**MYH6 – Uncharacterized protein in Equus caballus [ENSECAP00000018949]**

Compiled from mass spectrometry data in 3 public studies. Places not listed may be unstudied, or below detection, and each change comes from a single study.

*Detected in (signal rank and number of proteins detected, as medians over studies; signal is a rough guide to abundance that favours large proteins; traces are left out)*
• left atrium; #130 of 3100 (3 studies, 49 to 150)
• right atrium; #160 of 3900 (2 studies, 70 to 260)
• right ventricle; #270 of 4600 (1 study)
• left ventricle; #780 of 3600 (2 studies, 340 to 1200)